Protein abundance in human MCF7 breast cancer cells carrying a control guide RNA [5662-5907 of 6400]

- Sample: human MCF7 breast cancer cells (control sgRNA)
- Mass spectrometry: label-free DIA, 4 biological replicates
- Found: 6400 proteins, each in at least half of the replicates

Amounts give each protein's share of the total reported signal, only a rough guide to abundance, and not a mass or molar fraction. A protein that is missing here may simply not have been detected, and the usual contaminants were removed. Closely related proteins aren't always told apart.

- SLC31A1 – High affinity copper uptake protein 1  5.5 ppm
- TTC17 – Tetratricopeptide repeat protein 17  5.5 ppm
- TBC1D13 – TBC1 domain family member 13  5.5 ppm
- EFR3A – Protein EFR3 homolog A  5.5 ppm
- TOP3A – DNA topoisomerase 3-alpha  5.4 ppm
- ZDHHC7 – Palmitoyltransferase ZDHHC7  5.4 ppm
- LMTK2 – Serine/threonine-protein kinase LMTK2  5.4 ppm
- PBX2 – Pre-B-cell leukemia transcription factor 2  5.4 ppm
- SPTB/SPTBN1 – Spectrin beta chain, erythrocytic  5.4 ppm, found in 2 of 4
- TRMU – Mitochondrial tRNA-specific 2-thiouridylase 1  5.4 ppm
- CAMKK2 – Calcium/calmodulin-dependent protein kinase kinase 2  5.4 ppm
- POM121C – Nuclear envelope pore membrane protein POM 121C  5.4 ppm, found in 3 of 4
- DCAF6 – DDB1- and CUL4-associated factor 6  5.4 ppm
- ZFC3H1 – Zinc finger C3H1 domain-containing protein  5.4 ppm
- RLIM – E3 ubiquitin-protein ligase RLIM  5.4 ppm
- CASC3 – Protein CASC3  5.4 ppm
- RNASEL – 2-5A-dependent ribonuclease  5.4 ppm
- HABP4 – Intracellular hyaluronan-binding protein 4  5.4 ppm
- XRCC3 – DNA repair protein XRCC3  5.4 ppm
- TTK – Dual specificity protein kinase TTK  5.4 ppm
- PWWP3A – PWWP domain-containing DNA repair factor 3A  5.4 ppm
- KLHL11 – Kelch-like protein 11  5.4 ppm
- TMEM175 – Endosomal/lysosomal proton channel TMEM175  5.4 ppm
- GXYLT1 – Glucoside xylosyltransferase 1  5.4 ppm
- WDR59 – GATOR2 complex protein WDR59  5.3 ppm
- CASZ1 – Zinc finger protein castor homolog 1  5.3 ppm
- ELOVL7 – Very long chain fatty acid elongase 7  5.3 ppm
- CENPH – Centromere protein H  5.3 ppm
- MFSD9 – Major facilitator superfamily domain-containing protein 9  5.3 ppm
- SYNGR1 – Synaptogyrin-1  5.3 ppm
- RUSC2 – AP-4 complex accessory subunit RUSC2  5.3 ppm
- PLXNA3 – Plexin-A3  5.3 ppm
- EPC1 – Enhancer of polycomb homolog 1  5.3 ppm
- OIP5 – Protein Mis18-beta  5.3 ppm
- VPS26C – Vacuolar protein sorting-associated protein 26C  5.3 ppm
- RNF175 – RING finger protein 175  5.3 ppm
- GAB1 – GRB2-associated-binding protein 1  5.3 ppm
- C2CD2 – C2 domain-containing protein 2  5.3 ppm
- ITCH – E3 ubiquitin-protein ligase Itchy homolog  5.3 ppm
- TLE5 – TLE family member 5  5.3 ppm, found in 3 of 4
- AP1S3 – AP-1 complex subunit sigma-3  5.3 ppm
- PLEKHA7 – Pleckstrin homology domain-containing family A member 7  5.3 ppm
- AP5B1 – AP-5 complex subunit beta-1  5.3 ppm
- PLEKHA1 – Pleckstrin homology domain-containing family A member 1  5.2 ppm, found in 3 of 4
- PARP4 – Protein mono-ADP-ribosyltransferase PARP4  5.2 ppm
- NBEA – Neurobeachin  5.2 ppm
- GNPAT – Dihydroxyacetone phosphate acyltransferase  5.2 ppm
- ARHGAP10 – Rho GTPase-activating protein 10  5.2 ppm
- PKIB – cAMP-dependent protein kinase inhibitor beta  5.2 ppm
- LPIN2 – Phosphatidate phosphatase LPIN2  5.2 ppm
- SPIRE1 – Protein spire homolog 1  5.2 ppm
- ABRAXAS1 – BRCA1-A complex subunit Abraxas 1  5.2 ppm
- PGM5 – Phosphoglucomutase-like protein 5  5.2 ppm
- ZNF581 – Zinc finger protein 581  5.2 ppm
- DPY19L3 – Protein C-mannosyl-transferase DPY19L3  5.2 ppm
- SOX2 – Transcription factor SOX-2  5.1 ppm
- RASA4B/RASA4 – Ras GTPase-activating protein 4B  5.1 ppm
- MIB1 – E3 ubiquitin-protein ligase MIB1  5.1 ppm
- HSPB8 – Heat shock protein beta-8  5.1 ppm
- FHIP2B – FHF complex subunit HOOK-interacting protein 2B  5.1 ppm
- MAPK13 – Mitogen-activated protein kinase 13  5.1 ppm
- SLC43A2 – Large neutral amino acids transporter small subunit 4  5.1 ppm
- GPATCH1 – G patch domain-containing protein 1  5.1 ppm
- SETMAR – Histone-lysine N-methyltransferase SETMAR  5.1 ppm
- TACC2 – Transforming acidic coiled-coil-containing protein 2  5.1 ppm
- MNX1 – Motor neuron and pancreas homeobox protein 1  5.1 ppm
- NKTR – NK-tumor recognition protein  5.1 ppm
- PTTG1/PTTG2 – Securin  5.1 ppm
- CLEC16A – Protein CLEC16A  5.1 ppm
- BAG4 – BAG family molecular chaperone regulator 4  5.1 ppm
- HDAC10 – Polyamine deacetylase HDAC10  5 ppm
- STK38L – Serine/threonine-protein kinase 38-like  5 ppm
- PWWP2B – PWWP domain-containing protein 2B  5 ppm
- PIGM – GPI alpha-1,4-mannosyltransferase I, catalytic subunit  5 ppm
- ANTKMT – Adenine nucleotide translocase lysine N-methyltransferase  5 ppm
- BIRC2 – Baculoviral IAP repeat-containing protein 2  5 ppm
- SLC4A7 – Sodium bicarbonate cotransporter 3  5 ppm
- MBIP – MAP3K12-binding inhibitory protein 1  5 ppm
- CEBPZOS – Protein CEBPZOS  5 ppm
- FBXO4 – F-box only protein 4  5 ppm
- NDFIP2 – NEDD4 family-interacting protein 2  5 ppm
- MLKL – Mixed lineage kinase domain-like protein  5 ppm
- SLC26A6 – Solute carrier family 26 member 6  5 ppm
- RPP21 – Ribonuclease P protein subunit p21  5 ppm
- BUB1B – Mitotic checkpoint serine/threonine-protein kinase BUB1 beta  5 ppm
- PDZK1 – Na(+)/H(+) exchange regulatory cofactor NHE-RF3  5 ppm
- FSAF1 – 40S small subunit processome assembly factor 1  4.9 ppm
- MAP2 – Microtubule-associated protein 2  4.9 ppm
- SNCA – Alpha-synuclein  4.9 ppm, found in 3 of 4
- FAM241B – Protein FAM241B  4.9 ppm
- ABHD13 – Protein ABHD13  4.9 ppm
- TDRD3 – Tudor domain-containing protein 3  4.9 ppm
- CEP55 – Centrosomal protein of 55 kDa  4.9 ppm
- ING1 – Inhibitor of growth protein 1  4.9 ppm
- ZNF891/ZNF823/ZNF121/… – Zinc finger protein 891  4.9 ppm
- UBR3 – E3 ubiquitin-protein ligase UBR3  4.9 ppm
- NOSTRIN – Nostrin  4.9 ppm
- SERGEF – Secretion-regulating guanine nucleotide exchange factor  4.9 ppm
- ZBTB33 – Transcriptional regulator Kaiso  4.9 ppm
- TCEAL1 – Transcription elongation factor A protein-like 1  4.9 ppm
- CARNMT1 – Carnosine N-methyltransferase  4.9 ppm
- BCOR – BCL-6 corepressor  4.8 ppm
- TOP3B – DNA topoisomerase 3-beta-1  4.8 ppm
- MAP3K20 – Mitogen-activated protein kinase kinase kinase 20  4.8 ppm
- SAMD4B – Protein Smaug homolog 2  4.8 ppm
- HLA-E – HLA class I histocompatibility antigen, alpha chain E  4.8 ppm
- MTHFSD – Methenyltetrahydrofolate synthase domain-containing protein  4.8 ppm
- SORBS3 – Vinexin  4.8 ppm
- TARS3 – Threonine--tRNA ligase 2, cytoplasmic  4.8 ppm
- MYORG – Myogenesis-regulating glycosidase  4.8 ppm
- RBPJ – Recombining binding protein suppressor of hairless  4.8 ppm
- SNAPC2 – snRNA-activating protein complex subunit 2  4.8 ppm
- WWC3 – Protein WWC3  4.8 ppm
- ZHX1 – Zinc fingers and homeoboxes protein 1  4.8 ppm
- ZDHHC13 – Palmitoyltransferase ZDHHC13  4.7 ppm
- TMX3 – Protein disulfide-isomerase TMX3  4.7 ppm
- ZNF362 – Zinc finger protein 362  4.7 ppm
- HOOK3 – Protein Hook homolog 3  4.7 ppm
- KIF20B – Kinesin-like protein KIF20B  4.7 ppm
- RPL22L1 – Ribosomal protein eL22-like  4.7 ppm
- TAF3 – Transcription initiation factor TFIID subunit 3  4.7 ppm
- CRLF3 – Cytokine receptor-like factor 3  4.7 ppm
- ARMC9 – LisH domain-containing protein ARMC9  4.7 ppm
- KIF5C – Kinesin heavy chain isoform 5C  4.7 ppm
- OTULINL – Inactive ubiquitin thioesterase OTULINL  4.7 ppm, found in 3 of 4
- NSL1 – Kinetochore-associated protein NSL1 homolog  4.7 ppm
- TVP23B – Golgi apparatus membrane protein TVP23 homolog B  4.7 ppm
- CALCOCO1 – Calcium-binding and coiled-coil domain-containing protein 1  4.7 ppm
- GEMIN8 – Gem-associated protein 8  4.7 ppm
- CAMK1 – Calcium/calmodulin-dependent protein kinase type 1  4.7 ppm
- TAF10 – Transcription initiation factor TFIID subunit 10  4.7 ppm
- CNEP1R1 – Nuclear envelope phosphatase-regulatory subunit 1  4.6 ppm
- ABCG2 – Broad substrate specificity ATP-binding cassette transporter ABCG2  4.6 ppm
- RAD9A – Cell cycle checkpoint control protein RAD9A  4.6 ppm
- POLR3E – DNA-directed RNA polymerase III subunit RPC5  4.6 ppm
- ARID4B – AT-rich interactive domain-containing protein 4B  4.6 ppm
- L3MBTL2 – Lethal(3)malignant brain tumor-like protein 2  4.6 ppm
- TTI2 – TELO2-interacting protein 2  4.6 ppm
- ATP2C2 – Calcium-transporting ATPase type 2C member 2  4.6 ppm
- HJURP – Holliday junction recognition protein  4.6 ppm
- TRMT10A – tRNA methyltransferase 10 homolog A  4.6 ppm
- UBA52 – Ubiquitin-ribosomal protein eL40 fusion protein  4.6 ppm
- MAD2L1BP – MAD2L1-binding protein  4.6 ppm
- FAM76A – Protein FAM76A  4.6 ppm
- RBM15B – Putative RNA-binding protein 15B  4.6 ppm
- VGLL4 – Transcription cofactor vestigial-like protein 4  4.6 ppm
- KIF13A/KIF13B – Kinesin-like protein KIF13A  4.6 ppm
- CLOCK – Circadian locomoter output cycles protein kaput  4.6 ppm
- CUEDC1 – CUE domain-containing protein 1  4.5 ppm
- DHX34 – Probable ATP-dependent RNA helicase DHX34  4.5 ppm
- SETD2 – Histone-lysine N-methyltransferase SETD2  4.5 ppm
- TRAPPC8 – Trafficking protein particle complex subunit 8  4.5 ppm
- ZNF580 – Zinc finger protein 580  4.5 ppm
- ZDHHC5 – Palmitoyltransferase ZDHHC5  4.5 ppm
- ZNF830 – Zinc finger protein 830  4.5 ppm
- SNAP25 – Synaptosomal-associated protein 25  4.5 ppm
- PHRF1 – PHD and RING finger domain-containing protein 1  4.5 ppm
- HOMEZ – Homeobox and leucine zipper protein Homez  4.5 ppm
- VRK3 – Serine/threonine-protein kinase VRK3  4.5 ppm
- ENTPD5 – Nucleoside diphosphate phosphatase ENTPD5  4.4 ppm
- RASSF7 – Ras association domain-containing protein 7  4.4 ppm
- TMPPE – Transmembrane protein with metallophosphoesterase domain  4.4 ppm
- ITFG2 – KICSTOR complex protein ITFG2  4.4 ppm
- CD1E – T-cell surface glycoprotein CD1e, membrane-associated  4.4 ppm
- SLC2A4RG – SLC2A4 regulator  4.4 ppm
- ZC3H12A – Endoribonuclease ZC3H12A  4.4 ppm
- ESPN – Espin  4.4 ppm
- BIN3 – Bridging integrator 3  4.4 ppm
- UIMC1 – BRCA1-A complex subunit RAP80  4.4 ppm
- SLC4A10 – Sodium-driven chloride bicarbonate exchanger  4.4 ppm
- TFPT – TCF3 fusion partner  4.4 ppm
- PRDM2 – PR domain zinc finger protein 2  4.3 ppm
- NEIL2 – Endonuclease 8-like 2  4.3 ppm
- CUEDC2 – CUE domain-containing protein 2  4.3 ppm
- B2M – Beta-2-microglobulin  4.3 ppm
- SEMA3D – Semaphorin-3D  4.3 ppm
- MPZL1 – Myelin protein zero-like protein 1  4.3 ppm
- ICOSLG – ICOS ligand  4.3 ppm
- ULK1 – Serine/threonine-protein kinase ULK1  4.3 ppm
- FAM118A – Protein FAM118A  4.3 ppm
- SNX30 – Sorting nexin-30  4.3 ppm
- ATP5MF – ATP synthase F(0) complex subunit f, mitochondrial  4.3 ppm
- CCM2 – Cerebral cavernous malformations 2 protein  4.3 ppm
- SDHAF2 – Succinate dehydrogenase assembly factor 2, mitochondrial  4.2 ppm
- RBM23 – Probable RNA-binding protein 23  4.2 ppm
- RAVER2 – Ribonucleoprotein PTB-binding 2  4.2 ppm
- COA1 – Cytochrome c oxidase assembly factor 1 homolog  4.2 ppm
- SPOP – Speckle-type POZ protein  4.2 ppm
- SSBP2 – Single-stranded DNA-binding protein 2  4.2 ppm
- ATF7 – Cyclic AMP-dependent transcription factor ATF-7  4.2 ppm
- MYCBP2 – E3 ubiquitin-protein ligase MYCBP2  4.2 ppm
- UBXN8 – UBX domain-containing protein 8  4.2 ppm
- ZNF277 – Zinc finger protein 277  4.2 ppm
- VIL1 – Villin-1  4.2 ppm
- PHF12 – PHD finger protein 12  4.2 ppm
- PSRC1 – Proline/serine-rich coiled-coil protein 1  4.2 ppm
- ZNF384 – Zinc finger protein 384  4.1 ppm
- SNAPC3 – snRNA-activating protein complex subunit 3  4.1 ppm
- ARHGAP39 – Rho GTPase-activating protein 39  4.1 ppm
- TLCD3A – TLC domain-containing protein 3A  4.1 ppm
- AJUBA – LIM domain-containing protein ajuba  4.1 ppm
- PRR12 – Proline-rich protein 12  4.1 ppm
- PARP10 – Protein mono-ADP-ribosyltransferase PARP10  4.1 ppm
- GLMP – Glycosylated lysosomal membrane protein  4.1 ppm
- ATP13A3 – Polyamine-transporting ATPase 13A3  4.1 ppm
- B3GNT2 – N-acetyllactosaminide beta-1,3-N-acetylglucosaminyltransferase 2  4.1 ppm
- TUT1 – Speckle targeted PIP5K1A-regulated poly(A) polymerase  4.1 ppm
- NOL4L – Nucleolar protein 4-like  4.1 ppm
- TAF1/TAF1L – Transcription initiation factor TFIID subunit 1  4.1 ppm
- GALNT1 – Polypeptide N-acetylgalactosaminyltransferase 1  4.1 ppm
- KANSL2 – KAT8 regulatory NSL complex subunit 2  4.1 ppm
- BRPF3 – Bromodomain and PHD finger-containing protein 3  4.1 ppm
- PRDM10 – PR domain zinc finger protein 10  4.1 ppm
- PPIAL4E/PPIAL4C/PPIAL4D/… – Peptidyl-prolyl cis-trans isomerase A-like 4E  4 ppm
- REEP1 – Receptor expression-enhancing protein 1  4 ppm
- TRAF6 – TNF receptor-associated factor 6  4 ppm
- RNF25 – E3 ubiquitin-protein ligase RNF25  4 ppm
- TLCD1 – TLC domain-containing protein 1  4 ppm
- CCNL1 – Cyclin-L1  4 ppm, found in 3 of 4
- ZFAND3 – AN1-type zinc finger protein 3  4 ppm
- CLASRP – CLK4-associating serine/arginine rich protein  4 ppm
- C17orf75 – Protein Njmu-R1  4 ppm
- FKBP10 – Peptidyl-prolyl cis-trans isomerase FKBP10  4 ppm
- PDLIM2 – PDZ and LIM domain protein 2  4 ppm
- DPY19L1 – Protein C-mannosyl-transferase DPY19L1  4 ppm
- TSEN15 – tRNA-splicing endonuclease subunit Sen15  4 ppm
- AP5M1 – AP-5 complex subunit mu-1  4 ppm
- RNF146 – E3 ubiquitin-protein ligase RNF146  3.9 ppm
- DTWD1 – tRNA-uridine aminocarboxypropyltransferase 1  3.9 ppm
- C6orf120 – UPF0669 protein C6orf120  3.9 ppm
- FANCG – Fanconi anemia group G protein  3.9 ppm
- R3HDM4 – R3H domain-containing protein 4  3.9 ppm
- CAMKMT – Calmodulin-lysine N-methyltransferase  3.9 ppm
- SLC29A3 – Equilibrative nucleoside transporter 3  3.9 ppm
- SNX16 – Sorting nexin-16  3.9 ppm
- RAI14 – Ankycorbin  3.9 ppm
- STK35 – Serine/threonine-protein kinase 35  3.9 ppm
- ADNP2 – Activity-dependent neuroprotector homeobox protein 2  3.9 ppm
- INPP4A – Inositol polyphosphate-4-phosphatase type I A  3.9 ppm
- ATN1 – Atrophin-1  3.9 ppm
- FRS2 – Fibroblast growth factor receptor substrate 2  3.9 ppm
- PRDM15 – PR domain zinc finger protein 15  3.9 ppm
- DIP2A – Disco-interacting protein 2 homolog A  3.9 ppm
- FBXL17 – F-box/LRR-repeat protein 17  3.9 ppm
- TRMT12 – tRNA wybutosine-synthesizing protein 2 homolog  3.8 ppm
- BICRA – BRD4-interacting chromatin-remodeling complex-associated protein  3.8 ppm